## Protein composition of blood serum from db/db and lean control mice

Blood serum was collected from leptin receptor-deficient db/db mice and lean control mice of the same background after 12 weeks on a chow diet. Lacking leptin signalling, db/db mice become obese, hyperglycaemic and develop fatty liver, so they are a common model of type 2 diabetes and non-alcoholic fatty liver disease. Here the proteins are ranked across all animals pooled, giving a picture of the mouse serum proteome.

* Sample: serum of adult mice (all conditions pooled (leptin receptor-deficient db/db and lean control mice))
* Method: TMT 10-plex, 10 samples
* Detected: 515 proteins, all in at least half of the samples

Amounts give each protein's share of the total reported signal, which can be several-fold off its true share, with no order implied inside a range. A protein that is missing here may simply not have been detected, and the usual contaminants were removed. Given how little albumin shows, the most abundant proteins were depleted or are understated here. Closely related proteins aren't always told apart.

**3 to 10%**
Albumin (Alb); Apolipoprotein B-100 (Apob); Complement C3 (C3); Pregnancy zone protein (Pzp); Serotransferrin (Tf).

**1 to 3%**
Apolipoprotein A-I (Apoa1); Complement C4-B (C4b); Complement C5 (C5); Complement factor B (Cfb); Complement factor H (Cfh); Ceruloplasmin (Cp); Fibronectin (Fn1); Vitamin D-binding protein (Gc); Hemopexin (Hpx); Murinoglobulin-1 (Mug1); Plasminogen (Plg); Serine protease inhibitor A3K (Serpina3k).

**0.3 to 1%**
Afamin (Afm); Alpha-2-HS-glycoprotein (Ahsg); Fructose-bisphosphate aldolase A (Aldoa); Protein AMBP (Ambp); Apolipoprotein A-IV (Apoa4); Apolipoprotein E (Apoe); Beta-2-glycoprotein 1 (Apoh); Zinc-alpha-2-glycoprotein (Azgp1); Beta-2-microglobulin (B2m); Complement C1r-A subcomponent (C1ra/C1rb); Complement C2 (C2); Complement component C8 alpha chain (C8a); Complement component C8 beta chain (C8b); Complement component C9 (C9); Carboxylesterase 1C (Ces1c); Complement factor I (Cfi); Properdin (Cfp); Clusterin (Clu); Epidermal growth factor receptor (Egfr); Prothrombin (F2); Coagulation factor V (F5).
Fetuin-B (Fetub); Phosphatidylinositol-glycan-specific phospholipase D (Gpld1); Gelsolin (Gsn); Hepatocyte growth factor activator serine protease (Hgfac); Haptoglobin (Hp); Histidine-rich glycoprotein (Hrg); Heat shock cognate 71 kDa protein (Hspa8); Immunoglobulin heavy constant mu (Ighm); Interleukin-1 receptor accessory protein (Il1rap); Inhibitor of carbonic anhydrase (Inhca); Inter-alpha-trypsin inhibitor heavy chain H1 (Itih1); Inter-alpha-trypsin inhibitor heavy chain H2 (Itih2); Inter-alpha-trypsin inhibitor heavy chain H3 (Itih3); Inter alpha-trypsin inhibitor, heavy chain 4 (Itih4); Plasma kallikrein (Klkb1); Kininogen-1 (Kng1); Leukemia inhibitory factor receptor (Lifr); Prolow-density lipoprotein receptor-related protein 1 (Lrp1); Lumican (Lum); Mannan-binding lectin serine protease 1 (Masp1); Prosaposin (Psap).
Sulfhydryl oxidase 1 (Qsox1); Serine protease inhibitor A3N (Serpina3n); Corticosteroid-binding globulin (Serpina6); Antithrombin-III (Serpinc1); Alpha-2-antiplasmin (Serpinf2); Plasma protease C1 inhibitor (Serping1); Thrombospondin-1 (Thbs1); Vinculin (Vcl).

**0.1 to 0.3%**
Alpha-2-macroglobulin-P (A2m); Angiotensin-converting enzyme (Ace); Adhesion G protein-coupled receptor F5 (Adgrf5); Adiponectin (Adipoq); Angiotensinogen (Agt); Fructose-bisphosphate aldolase B (Aldob); Alpha-amylase 1 (Amy1); Aminopeptidase N (Anpep); Serum amyloid P-component (Apcs); Apolipoprotein C-I (Apoc1); Apolipoprotein D (Apod); Apolipoprotein M (Apom); Cholinesterase (Bche); Bleomycin hydrolase (Blmh); Biotinidase (Btd); Complement C1q subcomponent subunit A (C1qa); Complement C1s-1 subcomponent (C1s1/C1s2).
C4b-binding protein (C4bpa); Complement component C8 gamma chain (C8g); Scavenger receptor cysteine-rich type 1 protein M130 (Cd163); CD5 antigen-like (Cd5l); Pyrethroid hydrolase Ces2e (Ces2e); Tetranectin (Clec3b); Collagen alpha-1(I) chain (Col1a1); Collagen alpha-2(I) chain (Col1a2); Collagen alpha-1(III) chain (Col3a1); Carboxypeptidase N subunit 2 (Cpn2); Carboxypeptidase Q (Cpq); C-reactive protein (Crp); Di-N-acetylchitobiase (Ctbs); Cathepsin B (Ctsb); Cathepsin Z (Ctsz); Endoplasmic reticulum aminopeptidase 1 (Erap1); Coagulation factor X (F10).
Coagulation factor XII (F12); Coagulation factor XIII B chain (F13b); Coagulation factor IX (F9); Ficolin-1 (Fcn1); Fibrinogen alpha chain (Fga); Fibrinogen gamma chain (Fgg); Filamin-A (Flna); Platelet glycoprotein Ib alpha chain (Gp1ba); Glutathione peroxidase 3 (Gpx3); H-2 class I histocompatibility antigen, Q10 alpha chain (H2-Q10); Hemoglobin subunit beta-1 (Hbb-b1/Hbb-b2); Heat shock 70 kDa protein 4 (Hspa4); Endoplasmic reticulum chaperone BiP (Hspa5); Interferon alpha/beta receptor 2 (Ifnar2); Insulin-like growth factor-binding protein complex acid labile subunit (Igfals); Insulin-like growth factor-binding protein 3 (Igfbp3); Insulin-like growth factor-binding protein 5 (Igfbp5).
Lipopolysaccharide-binding protein (Lbp); Plastin-2 (Lcp1); Mannosyl-oligosaccharide 1,2-alpha-mannosidase IA (Man1a1); Lysosomal alpha-mannosidase (Man2b1); Mannan-binding lectin serine protease 2 (Masp2); Mannose-binding protein C (Mbl2); Malate dehydrogenase, cytoplasmic (Mdh1); NADP-dependent malic enzyme (Me1); 72 kDa type IV collagenase (Mmp2); Macrophage mannose receptor 1 (Mrc1); Hepatocyte growth factor-like protein (Mst1); Major urinary protein 2 (Mup2); Major urinary protein 3 (Mup3); Neural cell adhesion molecule 1 (Ncam1); Nucleoside diphosphate kinase B (Nme2); Alpha-1-acid glycoprotein 1 (Orm1); Protein disulfide-isomerase (P4hb).
Platelet factor 4 (Pf4); N-acetylmuramoyl-L-alanine amidase (Pglyrp2); Peptidase inhibitor 16 (Pi16); Pyruvate kinase PKM (Pkm); Platelet-activating factor acetylhydrolase (Pla2g7); Serum paraoxonase/arylesterase 1 (Pon1); Periostin (Postn); Proteoglycan 4 (Prg4); Proteasome subunit alpha type-4 (Psma4); Retinol-binding protein 4 (Rbp4); Serum amyloid A-4 protein (Saa4); Selenoprotein P (Selenop); L-selectin (Sell); Protein Z-dependent protease inhibitor (Serpina10); Alpha-1-antitrypsin 1-2 (Serpina1b); Alpha-1-antitrypsin 1-4 (Serpina1d); Alpha-1-antitrypsin 1-5 (Serpina1e).
Thyroxine-binding globulin (Serpina7); Heparin cofactor 2 (Serpind1); Pigment epithelium-derived factor (Serpinf1); Antileukoproteinase (Slpi); Sorbitol dehydrogenase (Sord); Transcobalamin-2 (Tcn2); Transferrin receptor protein 1 (Tfrc); Talin-1 (Tln1); Tenascin (Tnc); Transthyretin (Ttr); Vascular cell adhesion protein 1 (Vcam1); Vitronectin (Vtn); von Willebrand factor (Vwf).

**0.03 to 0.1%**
Alpha-1B-glycoprotein (A1bg); Adhesion G protein-coupled receptor E5 (Adgre5); Adenosylhomocysteinase (Ahcy); Aldehyde dehydrogenase 1A1 (Aldh1a1/Aldh1a7); Angiopoietin-related protein 3 (Angptl3); Apolipoprotein A-V (Apoa5); Apolipoprotein C-IV (Apoc4); Argininosuccinate lyase (Asl).
Betaine--homocysteine S-methyltransferase 1 (Bhmt/Bhmt2); BPI fold-containing family A member 2 (Bpifa2); Complement C1q subcomponent subunit B (C1qb); Carbonic anhydrase 1 (Ca1); Carbonic anhydrase 2 (Ca2); Calreticulin (Calr); Cathelicidin antimicrobial peptide (Camp); Adenylyl cyclase-associated protein 1 (Cap1).
Catalase (Cat); Complement component C1q receptor (Cd93); Cadherin-1 (Cdh1); Cadherin-13 (Cdh13); Liver carboxylesterase 1 (Ces1); Pyrethroid hydrolase Ces2a (Ces2a); Acylcarnitine hydrolase (Ces2c); Complement factor D (Cfd).
Chitinase-like protein 3 (Chil3); Chitotriosidase-1 (Chit1); Creatine kinase M-type (Ckm); Calcium-activated chloride channel regulator 3A-1 (Clca3a1); C-type lectin domain family 4 member F (Clec4f); Protein canopy homolog 3 (Cnpy3); Cartilage oligomeric matrix protein (Comp); Coronin-1A (Coro1a).
Carboxypeptidase B2 (Cpb2); Carboxypeptidase N catalytic chain (Cpn1); Macrophage colony-stimulating factor 1 receptor (Csf1r); Cystatin-C (Cst3); Protein CTLA-2-alpha (Ctla2a/Ctla2b); Cathepsin E (Ctse); Cytochrome c, somatic (Cycs/Cyct); Dystroglycan 1 (Dag1).
Dipeptidyl peptidase 4 (Dpp4); Extracellular matrix protein 1 (Ecm1); EGF-containing fibulin-like extracellular matrix protein 1 (Efemp1); Alpha-enolase (Eno1); Beta-enolase (Eno3); Glutamyl aminopeptidase (Enpep); Autotaxin (Enpp2); Coagulation factor XI (F11).
Coagulation factor XIII A chain (F13a1); Fatty acid-binding protein, liver (Fabp1); Fatty acid-binding protein, adipocyte (Fabp4); Fumarylacetoacetase (Fah); Prolyl endopeptidase FAP (Fap); Fibulin-1 (Fbln1); Fructose-1,6-bisphosphatase 1 (Fbp1); Fibrinogen beta chain (Fgb).
Vascular endothelial growth factor receptor 3 (Flt4); Tissue alpha-L-fucosidase (Fuca1); Guanine deaminase (Gda); Gamma-glutamyl hydrolase (Ggh); Golgi membrane protein 1 (Golm1); Aspartate aminotransferase, cytoplasmic (Got1); Platelet glycoprotein V (Gp5); Platelet glycoprotein VI (Gp6).
Glycerol-3-phosphate dehydrogenase [NAD(+)], cytoplasmic (Gpd1); Glucose-6-phosphate isomerase (Gpi); Glutathione peroxidase 1 (Gpx1); Progranulin (Grn); Glutathione reductase, mitochondrial (Gsr); Glutathione S-transferase A4 (Gsta4); Glutathione S-transferase Mu 1 (Gstm1); Glutathione S-transferase omega-1 (Gsto1).
H-2 class I histocompatibility antigen, Q8 alpha chain (H2-Q8/H2-Q7); GDH/6PGL endoplasmic bifunctional protein (H6pd); Factor VII-activating protease (Habp2); Endoplasmin (Hsp90b1); Basement membrane-specific heparan sulfate proteoglycan core protein (Hspg2); Intercellular adhesion molecule 1 (Icam1); Isocitrate dehydrogenase [NADP] cytoplasmic (Idh1); Cation-independent mannose-6-phosphate receptor (Igf2r).
Insulin-like growth factor-binding protein 1 (Igfbp1); Insulin-like growth factor-binding protein 2 (Igfbp2); Insulin-like growth factor-binding protein 4 (Igfbp4); Ig gamma-1 chain C region secreted form (Ighg1); Immunoglobulin heavy constant gamma 2B (Ighg2b); Immunoglobulin kappa constant (Igkc); Interleukin-1 receptor type 2 (Il1r2); Interleukin-6 receptor subunit beta (Il6st).
Integrin beta-1 (Itgb1); Integrin beta-2 (Itgb2); Immunoglobulin J chain (Jchain); Neural cell adhesion molecule L1 (L1cam); Lysosome-associated membrane glycoprotein 1 (Lamp1); Lysosome-associated membrane glycoprotein 2 (Lamp2); Phosphatidylcholine-sterol acyltransferase (Lcat); L-lactate dehydrogenase A chain (Ldha).
L-lactate dehydrogenase B chain (Ldhb); Leucine-rich repeat neuronal protein 4 (Lrrn4); Lactotransferrin (Ltf); Myoglobin (Mb); Mannose-binding protein A (Mbl1); Tyrosine-protein kinase Mer (Mertk); Hepatocyte growth factor receptor (Met); Multiple inositol polyphosphate phosphatase 1 (Minpp1).
Neutrophil collagenase (Mmp8); Multimerin-1 (Mmrn1); Mesothelin (Msln); Moesin (Msn); Murinoglobulin-2 (Mug2); Major urinary protein 4 (Mup4); Myosin-9 (Myh9); Neural cell adhesion molecule 2 (Ncam2).
Nucleoside diphosphate kinase A (Nme1); Nucleobindin-1 (Nucb1); Out at first protein homolog (Oaf); Odorant-binding protein 1a (Obp1a); Odorant-binding protein 1b (Obp1b); Ig heavy chain V region M511 (P01790); Ig gamma-2A chain C region secreted form (P01864); Ig alpha chain C region (P01878).
Ig gamma-3 chain C region (P03987); Ig heavy chain V region AC38 205.12 (P06330); Prenylcysteine oxidase 1 (Pcyox1); Protein disulfide-isomerase A3 (Pdia3); Platelet endothelial cell adhesion molecule (Pecam1); Xaa-Pro dipeptidase (Pepd); Phosphoglycerate mutase 2 (Pgam2); 6-phosphogluconate dehydrogenase, decarboxylating (Pgd).
Phosphoglycerate kinase 1 (Pgk1/Pgk2); Phosphoglucomutase-1 (Pgm1); Polymeric immunoglobulin receptor (Pigr); Fibrocystin-L (Pkhd1l1); Pleckstrin (Plek); Phospholipid transfer protein (Pltp); Plexin domain-containing protein 2 (Plxdc2); Plexin-B2 (Plxnb2).
Peptidyl-prolyl cis-trans isomerase A (Ppia); Peroxiredoxin-1 (Prdx1); Vitamin K-dependent protein C (Proc); Vitamin K-dependent protein S (Pros1); Vitamin K-dependent protein Z (Proz); Proteasome subunit alpha type-1 (Psma1); Proteasome subunit alpha type-3 (Psma3); Proteasome subunit alpha type-5 (Psma5).
Proteasome subunit alpha type-6 (Psma6); Proteasome subunit alpha type-7 (Psma7); Proteasome subunit beta type-1 (Psmb1); Proteasome subunit beta type-10 (Psmb10); Proteasome subunit beta type-2 (Psmb2); Proteasome subunit beta type-3 (Psmb3); Proteasome subunit beta type-5 (Psmb5); Proteasome subunit beta type-6 (Psmb6).
Proteasome subunit beta type-7 (Psmb7); Receptor-type tyrosine-protein phosphatase gamma (Ptprg); Receptor-type tyrosine-protein phosphatase zeta (Ptprz1); Parvalbumin alpha (Pvalb); Glycogen phosphorylase, muscle form (Pygm/Pygb/Pygl); Ras-related protein Rab-11A (Rab11a/Rab11b); Ras-related protein Rap-1b (Rap1b); Retinoic acid receptor responder protein 2 (Rarres2).
Resistin-like gamma (Retnlg); Serum amyloid A-1 protein (Saa1); Uteroglobin (Scgb1a1); Secretoglobin family 2B member 2 (Scgb2b2); Methanethiol oxidase (Selenbp1/Selenbp2); Semaphorin-4B (Sema4b); Semaphorin-6D (Sema6d); Semaphorin-7A (Sema7a).
Serine protease inhibitor A3M (Serpina3m); Leukocyte elastase inhibitor A (Serpinb1a); Glia-derived nexin (Serpine2); Tyrosine-protein phosphatase non-receptor type substrate 1 (Sirpa); Amino acid transporter heavy chain SLC3A2 (Slc3a2); Superoxide dismutase [Cu-Zn] (Sod1); Extracellular superoxide dismutase [Cu-Zn] (Sod3); SPARC-like protein 1 (Sparcl1).
Osteopontin (Spp1); Secreted phosphoprotein 24 (Spp2); Transgelin-2 (Tagln2); Transaldolase (Taldo1); Transforming growth factor-beta-induced protein ig-h3 (Tgfbi); Thrombospondin-4 (Thbs4); Metalloproteinase inhibitor 2 (Timp2); Transketolase (Tkt).
Triosephosphate isomerase (Tpi1); Tropomyosin alpha-4 chain (Tpm4); Tubulin alpha-4A chain (Tuba4a/Tuba1c/Tuba3a/…); Thioredoxin (Txn); Ubiquitin-ribosomal protein eL40 fusion protein (Uba52/Rps27a/Ubb/…); Uromodulin (Umod); Xanthine dehydrogenase/oxidase (Xdh); 14-3-3 protein epsilon (Ywhae).
14-3-3 protein zeta/delta (Ywhaz).

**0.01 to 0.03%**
Acetyl-CoA acetyltransferase, cytosolic (Acat2); Adhesion G protein-coupled receptor L4 (Adgrl4); Alcohol dehydrogenase 1 (Adh1); Alpha-fetoprotein (Afp); Aldo-keto reductase family 1 member A1 (Akr1a1); Cytosolic 10-formyltetrahydrofolate dehydrogenase (Aldh1l1); Aldehyde dehydrogenase, dimeric NADP-preferring (Aldh3a1); Alpha-aminoadipic semialdehyde dehydrogenase (Aldh7a1); Alkaline phosphatase, tissue-nonspecific isozyme (Alpl); Pancreatic alpha-amylase 2a5 (Amy2a5); Apolipoprotein A-II (Apoa2); Apolipoprotein C-III (Apoc3); Rho GDP-dissociation inhibitor 2 (Arhgdib); Actin-related protein 2/3 complex subunit 2 (Arpc2); Asialoglycoprotein receptor 1 (Asgr1); Argininosuccinate synthase (Ass1).
Vasopressin-neurophysin 2-copeptin (Avp); Beta-1,4-galactosyltransferase 1 (B4galt1); Basal cell adhesion molecule (Bcam); Bisphosphoglycerate mutase (Bpgm); Vomeromodulin (Bpifb9a); Complement C1q subcomponent subunit C (C1qc); Carbonic anhydrase 3 (Ca3); Caveolae-associated protein 2 (Cavin2); Monocyte differentiation antigen CD14 (Cd14); Endosialin (Cd248); CD44 antigen (Cd44); SLAM family member 5 (Cd84); Carboxylesterase 3A (Ces3a/Ces3b); Cofilin-1 (Cfl1); Collagen alpha-2(VI) chain (Col6a2); Collectin-11 (Colec11).
Coactosin-like protein (Cotl1); Cysteine-rich secretory protein 1 (Crisp1); Cysteine and glycine-rich protein 1 (Csrp1); Lysosomal protective protein (Ctsa); Cathepsin D (Ctsd); Procathepsin L (Ctsl); Cathepsin S (Ctss); Cytochrome b5 (Cyb5a); Acyl-CoA-binding protein (Dbi); Dihydrolipoyl dehydrogenase, mitochondrial (Dld); Deoxyribonuclease-1 (Dnase1); Desmoglein-2 (Dsg2); Dentin sialophosphoprotein (Dspp); Destrin (Dstn); Elongation factor 2 (Eef2); Fatty acid-binding protein, heart (Fabp3).
Fermitin family homolog 3 (Fermt3); Follistatin-related protein 1 (Fstl1); Polypeptide N-acetylgalactosaminyltransferase 2 (Galnt2); Neutral alpha-glucosidase AB (Ganab); H-2 class I histocompatibility antigen, D-B alpha chain (H2-D1); Hephaestin (Heph); Beta-hexosaminidase subunit beta (Hexb); Homogentisate 1,2-dioxygenase (Hgd); Interleukin-18-binding protein (Il18bp); Integrin alpha-2 (Itga2); Integrin alpha-M (Itgam); Vascular endothelial growth factor receptor 2 (Kdr); Kallikrein-1 (Klk1/Klk1b5); Laminin subunit alpha-2 (Lama2); Cytosol aminopeptidase (Lap3); Neutrophil gelatinase-associated lipocalin (Lcn2).
Low-density lipoprotein receptor (Ldlr); Leptin receptor (Lepr); Galectin-3 (Lgals3); Hepatic triacylglycerol lipase (Lipc); Lysyl oxidase homolog 1 (Loxl1); Latent-transforming growth factor beta-binding protein 1 (Ltbp1); Myristoylated alanine-rich C-kinase substrate (Marcks); Cell surface glycoprotein MUC18 (Mcam); Matrix metalloproteinase-9 (Mmp9); Myeloperoxidase (Mpo); C-1-tetrahydrofolate synthase, cytoplasmic (Mthfd1); Major urinary protein 17 (Mup17); Myosin light polypeptide 6 (Myl6/Myl6b); Neurogenic locus notch homolog protein 1 (Notch1); Neurogenic locus notch homolog protein 2 (Notch2); Neuronal cell adhesion molecule (Nrcam).
Neuropilin-1 (Nrp1); Noelin (Olfm1); Ig heavy chain V-III region J606 (P01801); Ig lambda-1 chain C region (P01843); MLV-related proviral Env polyprotein (P10404); Ig heavy chain V region 6.96 (P18528); Papilin (Papln); Programmed cell death 6-interacting protein (Pdcd6ip); Platelet-derived growth factor receptor alpha (Pdgfra); Profilin-1 (Pfn1); Phosphoglycerate mutase 1 (Pgam1); Procollagen-lysine,2-oxoglutarate 5-dioxygenase 1 (Plod1); Proline-rich acidic protein 1 (Prap1); Lysosomal Pro-X carboxypeptidase (Prcp); Peroxiredoxin-2 (Prdx2); Peroxiredoxin-6 (Prdx6).
Proteasome subunit beta type-4 (Psmb4); Proteasome subunit beta type-8 (Psmb8); Proteasome subunit beta type-9 (Psmb9); Prostaglandin-H2 D-isomerase (Ptgds); Ras-related C3 botulinum toxin substrate 2 (Rac2/Rac1/Rac3); Radixin (Rdx/Ezr); Regenerating islet-derived protein 3-beta (Reg3b); Regenerating islet-derived protein 3-gamma (Reg3g); Ribonuclease 4 (Rnase4); Roundabout homolog 1 (Robo1); Ribosome-binding protein 1 (Rrbp1); P-selectin (Selp); Serine protease inhibitor A3C (Serpina3c); Serine protease inhibitor Kazal-type 1 (Spink1); Spectrin alpha chain, erythrocytic 1 (Spta1); Stabilin-1 (Stab1).
Tissue factor pathway inhibitor (Tfpi); Thyroglobulin (Tg); Thymosin beta-10 (Tmsb10/Tmsb4x); Tropomyosin beta chain (Tpm2/Tpm1); Tropomyosin alpha-3 chain (Tpm3); Tubulin beta-1 chain (Tubb1); Ubiquitin-like modifier-activating enzyme 1 (Uba1); WD repeat-containing protein 1 (Wdr1); 14-3-3 protein eta (Ywhah); Zyxin (Zyx).

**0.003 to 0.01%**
Alanine--glyoxylate aminotransferase 2, mitochondrial (Agxt2); Angiopoietin-1 (Angpt1); Bridging integrator 2 (Bin2); Calmodulin-3 (Calm3/Calm2/Calm1/…); Acidic mammalian chitinase (Chia); Dipeptidyl peptidase 1 (Ctsc); Four and a half LIM domains protein 1 (Fhl1); Ferritin heavy chain (Fth1); Heat shock protein HSP 90-alpha (Hsp90aa1); ICOS ligand (Icoslg); Integrin alpha-IIb (Itga2b); Integrin beta-3 (Itgb3); Laminin subunit beta-1 (Lamb1); Leukotriene A-4 hydrolase (Lta4h); Epididymis-specific alpha-mannosidase (Man2b2); Major urinary protein 5 (Mup5); Neutrophilic granule protein (Ngp); Oncoprotein-induced transcript 3 protein (Oit3); Olfactomedin-4 (Olfm4); Alpha-1-acid glycoprotein 3 (Orm3); Ig kappa chain V-V region HP 124E1 (P01647); Peptidyl-glycine alpha-amidating monooxygenase (Pam); Phenazine biosynthesis-like domain-containing protein 2 (Pbld2/Pbld1); Proteasome subunit alpha type-2 (Psma2); Receptor-type tyrosine-protein phosphatase F (Ptprf); Ribonuclease inhibitor (Rnh1); Roundabout homolog 4 (Robo4); Serum amyloid A-2 protein (Saa2); SH3 domain-binding glutamic acid-rich-like protein 3 (Sh3bgrl3).
Transforming growth factor beta receptor type 3 (Tgfbr3); Trans-Golgi network integral membrane protein 1 (Tgoln1); Wee1-like protein kinase 2 (Wee2); WAP four-disulfide core domain protein 2 (Wfdc2).

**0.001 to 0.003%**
Actin-related protein 2/3 complex subunit 1B (Arpc1b); Parkinson disease protein 7 homolog (Park7).

Albumin, complement C3, pregnancy zone protein, transferrin and apolipoprotein B-100 lead the list, with many other liver-secreted proteins close behind, such as coagulation factors, complement components and protease inhibitors. Pregnancy zone protein and murinoglobulin-1 rank high; these alpha-macroglobulin-family protease inhibitors are abundant in mouse plasma. Haemoglobin alpha and cytoplasmic actin are also detected, which may partly reflect some lysis of blood cells during serum preparation. The values are each protein's share of the total signal, not absolute amounts.